**YBEY – Endoribonuclease YbeY, Homo sapiens**

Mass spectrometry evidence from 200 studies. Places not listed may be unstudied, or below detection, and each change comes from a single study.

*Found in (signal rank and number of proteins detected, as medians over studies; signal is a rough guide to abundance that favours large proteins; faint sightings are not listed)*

* iPSC-derived dopaminergic neurons [rank 1400 of 8800 (1 study)]
* cancer cell lines [rank 1900 of 7300 (1 study)]
* AMO-1 cells [rank 2000 of 5300 (1 study)]
* OV231 cells [rank 2400 of 7200 (1 study)]
* blastocyst [rank 2300 of 5800 (1 study)]
* H1944 cells [rank 1600 of 2700 (1 study)]
* Flp-In T-REx 293 cells [rank 3000 of 8300 (1 study)]
* NCI-H660 cells [rank 3300 of 9500 (1 study)]
* sperm [rank 2900 of 6800 (2 studies, 2500 to 3200)]
* T-REx-293 cells [rank 3400 of 8900 (1 study)]
* A549-ACE2 cells (Homo sapiens with Severe acute respiratory syndrome coronavirus 2) [rank 2800 of 5700 (1 study)]
* KMS-34 cells [rank 2500 of 4700 (1 study)]
* GP2d cells [rank 3200 of 6700 (1 study)]
* LGG275 astrocytoma cells [rank 2900 of 5300 (1 study)]
* A549 cells (Homo sapiens with Influenza A virus) [rank 3400 of 7300 (2 studies, 3100 to 3800)]
* OV81.2 cells [rank 3400 of 7200 (1 study)]
* A549 cells [rank 3500 of 7300 (15 studies, middle half 3000 to 4200)]
* microglia [rank 3500 of 7200 (1 study)]
* prostate cancer organoids [rank 3600 of 7100 (1 study)]
* iPSC-derived macrophages [rank 4000 of 9100 (1 study)]
* PEO1 cells [rank 3400 of 6300 (1 study)]
* A2780 cells [rank 3700 of 7600 (2 studies, 3100 to 4300)]
* OVCAR-3 cells [rank 4000 of 8700 (2 studies, 2000 to 5900)]
* lymphoma cell lines [rank 4100 of 9100 (1 study)]
* RH36 cells [rank 2800 of 4300 (1 study)]
* CD4+ T cells [rank 3800 of 7700 (1 study)]
* A549-ACE2 cells [rank 3300 of 5700 (1 study)]
* PC-3 cells [rank 3900 of 7600 (3 studies, 3500 to 5900)]
* HEK293 cells [rank 3800 of 7500 (19 studies, middle half 3200 to 4600)]
* KM12C cells [rank 3600 of 6800 (1 study)]
* EBC-1 cells [rank 3700 of 7100 (1 study)]
* glioblastoma cells [rank 3300 of 5400 (2 studies, 2300 to 4300)]
* NB1 cells [rank 4100 of 8300 (2 studies, 3800 to 4500)]
* A549 cells (Homo sapiens with Severe acute respiratory syndrome coronavirus 2) [rank 3500 of 6000 (2 studies, 2600 to 4500)]
* SW620 cells [rank 3800 of 6800 (1 study)]
* U-87 MG cells [rank 4100 of 7900 (2 studies, 3300 to 4900)]
* PSN1 cells [rank 4400 of 8900 (1 study)]
* fibroblasts (Homo sapiens with Human betaherpesvirus 5) [rank 3800 of 6900 (1 study)]
* skin organoid epidermis [rank 3900 of 7100 (1 study)]
* A549 cells (Homo sapiens with Simian adenovirus Y25 with Severe acute respiratory syndrome coronavirus 2) [rank 3800 of 6400 (1 study)]
* SW480 cells [rank 3800 of 6700 (6 studies, 3000 to 5500)]
* HCT116 cells [rank 3800 of 6700 (13 studies, middle half 3300 to 4300)]
* AML cells [rank 3700 of 6200 (2 studies, 3500 to 4000)]
* Huh7 cells [rank 3900 of 6700 (4 studies, 1900 to 5200)]
* iPSC-derived neurons [rank 4200 of 7500 (2 studies)]
* LS180 cells [rank 5100 of 11000 (1 study)]
* iPSC-derived astrocytes [rank 3800 of 6000 (2 studies, 3300 to 4200)]
* RKO cells [rank 4000 of 6600 (2 studies, 3600 to 4300)]
* HEK293T cells [rank 4300 of 7600 (12 studies, middle half 3700 to 5000)]
* NT2-D1 cells [rank 3500 of 5000 (1 study)]
* A549 cells (Homo sapiens with Influenza B virus) [rank 3600 of 5300 (1 study)]
* induced pluripotent stem cells [rank 4400 of 7900 (5 studies, 2000 to 5100)]
* A549-ACE2 cells (Homo sapiens with Severe acute respiratory syndrome-related coronavirus) [rank 3800 of 5700 (1 study)]
* 293T cells (Homo sapiens with Severe acute respiratory syndrome coronavirus 2) [rank 4300 of 7600 (1 study)]
* Ramos cells [rank 4100 of 6600 (1 study)]
* renal proximal tubular epithelial cells [rank 4000 of 6400 (1 study)]
* MD55A3 cells [rank 4400 of 7700 (1 study)]
* 293T cells [rank 4400 of 7600 (1 study)]
* renal proximal tubular epithelial cells (Homo sapiens with BK polyomavirus) [rank 4100 of 6400 (1 study)]
* HFFF-TERT fibroblasts [rank 3800 of 5700 (1 study)]
* LNCaP cells [rank 4100 of 6600 (3 studies, 3700 to 5100)]
* SK-MEL-147 cells [rank 4500 of 8000 (1 study)]
* MM.1S cells [rank 4600 of 8300 (1 study)]
* neurons [rank 3900 of 5800 (1 study)]
* fibroblasts (Homo sapiens with human cytomegalovirus) [rank 4100 of 6600 (1 study)]
* HFFF-TERT fibroblasts (Homo sapiens with Vaccinia virus) [rank 3900 of 5800 (1 study)]
* MCF10A cells [rank 4500 of 7800 (2 studies, 2900 to 6200)]
* EA.hy926 cells [rank 4600 of 7900 (2 studies, 4000 to 5300)]
* HT-29 cells [rank 4800 of 8600 (2 studies, 3300 to 6400)]
* HT-1080 cells [rank 4700 of 8200 (3 studies, 2500 to 5600)]
* proximal tubular epithelial cells [rank 4200 of 6400 (1 study)]
* iPSC-derived cardiomyocytes [rank 4100 of 6200 (3 studies, 1800 to 5500)]
* double-positive cells [rank 4000 of 5800 (1 study)]
* LP-1 cells [rank 4800 of 8100 (1 study)]
* 2-cell embryo [rank 4100 of 6100 (1 study)]
* COR-L24 cells [rank 4900 of 8500 (1 study)]
* intestinal organoid monolayers (Homo sapiens with microbial community) [rank 4300 of 6300 (1 study)]
* neural progenitor cells [rank 4600 of 7500 (2 studies, 4500 to 4800)]
* differentiated neural progenitor cells [rank 4100 of 5900 (1 study)]
* HAP1 cells [rank 5000 of 8200 (2 studies, 4500 to 5500)]
* NCI-H2030 cells [rank 4900 of 7900 (1 study)]
* DLD-1 cells [rank 5400 of 9300 (2 studies, 4900 to 5800)]
* MIA PaCa-2 cells [rank 4900 of 7700 (2 studies, 4100 to 5700)]
* trophectoderm-like cells [rank 5200 of 8600 (1 study)]
* iPSC-derived cardiac cells [rank 4700 of 6800 (1 study)]
* HepG2 cells [rank 5300 of 8400 (4 studies, 3200 to 6400)]
* SU.86.86 cells [rank 5200 of 7900 (1 study)]
* PANC-1 cells [rank 5200 of 7800 (1 study)]
* embryonic stem cells [rank 5500 of 8900 (3 studies, 4000 to 6100)]
* SW1463 cells [rank 5400 of 8600 (1 study)]
* 1321N1 cells [rank 6100 of 11000 (1 study)]
* fibroblasts [rank 5100 of 7600 (1 study)]
* THP-1 macrophages (Homo sapiens with Vaccinia virus) [rank 5000 of 7200 (1 study)]
* Huh7 cells (Homo sapiens with Severe acute respiratory syndrome coronavirus 2) [rank 5100 of 7600 (1 study)]
* H441 cells [rank 5100 of 7600 (1 study)]
* SH-SY5Y cells [rank 5400 of 8500 (2 studies, 5300 to 5500)]
* induced neurons [rank 5500 of 8700 (2 studies, 4600 to 6500)]
* Flp-In 293 cells [rank 5200 of 7700 (1 study)]
* A431 cells [rank 5400 of 7900 (1 study)]
* SK-MEL-2 cells [rank 5400 of 8000 (1 study)]
* MDA-MB-231 cells [rank 6000 of 9300 (2 studies, 5800 to 6200)]
* MDA-MB-468 cells [rank 6500 of 11000 (1 study)]
* SK-MEL-28 cells [rank 6500 of 11000 (1 study)]
* Jurkat cells [rank 5800 of 8400 (3 studies, 4200 to 6100)]
* HEK293 Flp-In cells [rank 5800 of 8400 (1 study)]
* foreskin fibroblasts [rank 5900 of 8800 (1 study)]
* embryoid bodies [rank 6300 of 9500 (1 study)]

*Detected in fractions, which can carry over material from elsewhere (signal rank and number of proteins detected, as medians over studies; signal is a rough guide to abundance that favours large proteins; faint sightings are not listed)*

* HEK293 cells, mitochondria [rank 670 of 4800 (2 studies, 640 to 700)]
* HEK293T cells, mitochondria [rank 600 of 2900 (1 study)]

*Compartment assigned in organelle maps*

* mitochondrion (UniProt gives nucleus) [NCI-H1975 cells, Flp-In 293 cells, MRC-5 cells, fibroblasts, liver, HEK293 cells, SGBS adipocytes, iNeurons, A549 cells]

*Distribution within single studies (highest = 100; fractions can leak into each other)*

* BT-549 cells 100, HCC1569 cells 73, HCC1937 cells 59, HCC1187 cells 50, down to HCC70 cells 18
* CAL-51 cells 100, BT-20 cells 100, HCC38 cells 60, SUM149PT cells 57, down to T47D cells 32
* MHH-CALL-2 cells 100, HPB-ALL cells 94, KARPAS-45 cells 93, PF-382 cells 81, down to RPMI-8402 cells 29
* PLC/PRF/5 cells 100, HLF cells 76, HLE cells 70, HuH-6 cells 50, down to SNU-182 cells 4
* PLC/PRF/5 cells 100, HLF cells 76, HLE cells 70, Huh-6 cells 50, down to PH5CM-LTb1 cells 2
* fractions of MDA-MB-231 cells: motile vesicles 100, blebbisomes 44, large extracellular vesicles 26, small extracellular vesicles 13

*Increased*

* EBV infection (2 days) vs uninfected [primary B cells isolated from human peripheral blood and cultured]: 1.5x (n=3)
* EBV infection (14 days) vs uninfected [primary B cells isolated from human peripheral blood and cultured]: 1.8x (n=3)
* FBL knockdown vs scrambled control, 96 h [cultured human cells]: 1.4x (n=3)
* HA-tagged Orf9b expression vs mock, in TOM70 knockdown cells [human HEK293 cells grown on galactose medium]: quantified only in KD Orf9b (n=4)
* hypoxia (1% O2, 1 week) vs normoxia (21% O2) [human HEK293 wild-type cells]: 1.5x (n=3)
* narciclasine (24 h) vs DMSO [human HMC3 microglial cells]: 2.1x (n=3)
* Torin2 (24 h) vs DMSO [human HMC3 microglial cells]: 2.6x (n=3)
* Inflachromene (5 days) vs untreated [proliferative early-passage human IMR90 lung fibroblasts]: 2.3x (n=3)
* ATG12 knockout vs wild type [day-12 induced neurons derived from human H9 embryonic stem cells]: 1.3x (n=3)
* iPSC 201B7 vs parental dermal fibroblasts [human induced pluripotent stem cells 201B7 vs human dermal fibroblasts HDF1388 in culture]: 2.1x (n=3)
* day 7 of differentiation vs day 0 iPSCs [human Ff-I01 iPSCs differentiated into hepatocyte-like cells in 2D culture]: 1.7x (n=3)
* hepatocellular carcinoma tumor vs adjacent non-tumorous liver [immune cell-depleted cell pellets (tumor, hepatocyte and stromal cells) from liver tissue of patients with hepatocellular carcinoma]: 2.5x (n=29)
* TGF-β1 vs untreated [human LX-2 hepatic stellate cell line lysates]: 1.5x (n=6)
* long-term estrogen-deprived (LTED) cells in their own estrogen-free medium vs parental cells in normal medium [human MCF7 breast cancer cells]: 2.8x (n=3)
* long-term estrogen deprivation vs parental regular medium [human MCF7 breast cancer cells]: 2.5x (n=3)
* palbociclib (7 days) vs DMSO, in serum-containing medium [human MDA-MB-231 breast cancer cells]: 1.4x (n=2)
* PRLX-93936 (500 nM, 10 h) vs DMSO [human PANC-1 pancreatic cancer cells]: 1.6x (n=3)
* day 59 duct-like organoids vs day 13 pancreatic progenitors [pancreatic cells differentiated in vitro from human embryonic stem cell line HUES8]: 1.5x (n=3)
* 500 nM brequinar (7 days) vs DMSO [human PaTu-8902 pancreatic cancer cells]: 1.3x (n=3)
* 5 uM brequinar (7 days) vs DMSO [human PaTu-8902 pancreatic cancer cells]: 1.4x (n=3)
* 10 µM TCBPS vs DMSO (8 days) [in vitro differentiated human SGBS adipocytes]: 1.6x (n=4)
* retinoic acid in 10% FBS for 6 days vs undifferentiated [human SH-SY5Y neuroblastoma cells]: 1.6x (n=3)
* retinoic acid then retinoic acid plus TPA in 10% FBS for 6 days vs undifferentiated [human SH-SY5Y neuroblastoma cells]: 1.6x (n=3)
* differentiation for 10 days vs undifferentiated, wild type [human SH-SY5Y neuroblastoma cells]: 2.1x (n=3)
* TBXT-inhibiting DARPin D4 vs control DARPin E3_5, both with non-targeting sgRNA [human UM-Chor1 chordoma cells expressing Cas9]: 1.6x (n=3)
* TBXT-inhibiting DARPin D4 vs control DARPin E3_5, both with IGFBP3 knockout [human UM-Chor1 chordoma cells expressing Cas9]: 1.7x (n=3)
* etoposide-resistant WERI-ETOR vs parental WERI-RB1 [human WERI-RB1 retinoblastoma cells]: 1.9x (n=5)

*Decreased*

* 22Rv1 prostate cancer cells vs benign RWPE-1 cells, both in MEM [human 22Rv1 prostate cancer cells vs human RWPE-1 benign prostate epithelial cells]: 2.5x (n=3)
* doxycycline-induced EWSR1-FLI1 knockdown vs untreated [human A673 Ewing sarcoma cells with doxycycline-inducible EWSR1-FLI1 shRNA]: 2.3x (n=3)
* triple-negative breast tumor vs matched adjacent non-tumor tissue [surgically resected breast tissue from patients with triple-negative breast cancer]: 3.5x (n=9)
* ancestral SARS-CoV-2 (7 days) vs UV-inactivated ancestral virus [human Calu-3 lung adenocarcinoma cells]: 1.4x (n=3)
* ancestral SARS-CoV-2 (7 days) vs not infected [human Calu-3 lung adenocarcinoma cells]: 1.6x (n=3)
* day 120 vs day 0 of differentiation [human cerebral organoids derived from stem cells]: 1.8x (n=4)
* GC7 vs untreated [human DU145 prostate cancer cells]: 2.1x (n=3)
* Orf9b expression vs mock, in TOM70 knockdown cells [human HEK293 cells grown on glucose medium]: quantified only in TOM70 KD mock (n=4)
* GTPBP8 knockout vs wild type [mitochondria isolated from human HEK293 cells]: 2.6x (n=3)
* ATPAF1, ATPAF2 and FMC1 triple knockout vs wild type [mitoplasts from human HEK293 cells]: 1.5x (n=2)
* NDUFAF4 knockout vs wild type [human HEK293T cells]: 1.5x (n=3)
* day 2 vs day 0 of neuronal differentiation [H9 human embryonic stem cells differentiating into induced neurons by NGN2 induction]: 1.5x (n=2)
* passage 0 vs day 17 of differentiation [human induced pluripotent stem cells differentiated into keratinocytes in culture]: 1.7x (n=5)
* day 13 of differentiation vs day 0 iPSCs [human Ff-I01 iPSCs differentiated into hepatocyte-like cells in 2D culture]: 1.9x (n=3)
* day 17 of differentiation vs day 0 iPSCs [human Ff-I01 iPSCs differentiated into hepatocyte-like cells in 2D culture]: 2.2x (n=2)
* day 21 of differentiation vs day 0 iPSCs [human Ff-I01 iPSCs differentiated into hepatocyte-like cells in 2D culture]: 2.9x (n=3)
* tamoxifen-resistant (TAMR) cells with 4-hydroxytamoxifen vs parental cells in normal medium [human MCF7 breast cancer cells]: 1.7x (n=3)
* sotorasib plus JWJ-01-306 vs sotorasib alone (5 days) [human pancreatic ductal adenocarcinoma cells]: 1.5x (n=3)
* 10 µM TBBPA vs DMSO (4 days) [in vitro differentiated human SGBS adipocytes]: 1.9x (n=4)
* MPP8 knockout vs non-targeting control [human SK-N-BE2 neuroblastoma cells expressing Cas9]: quantified only in NTC control (n=3)

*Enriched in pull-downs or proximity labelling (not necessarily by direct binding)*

* COX4-FLAG pull-down vs untagged control [anti-FLAG pull-downs from human HEK293 cells]: quantified only in COX4-FLAG WT (n=3)
* FLAG-USP19 pull-down vs FLAG-MXRA8 pull-down [anti-FLAG pull-downs from human HEK293T cells]: 2.4x (n=4)
* Flag-p62 pull-down vs empty vector pull-down [anti-Flag pull-downs from human HEK293T cells]: quantified only in Flag-p62 (n=3)

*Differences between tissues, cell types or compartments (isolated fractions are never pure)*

* membrane/organelle fraction vs cytosol, resting cells [Homo sapiens CD4+ T cells]: 9.7x higher (n=3)
* HepG2 cells vs PH5CH hepatocytes [Homo sapiens]: 2.1x lower (n=3)
* HLE cells vs PH5CH hepatocytes [Homo sapiens]: 2x higher (n=3)
* MoVes vs small EVs [extracellular vesicles from human MDA-MB-231 breast cancer cells]: 7.6x higher (n=3)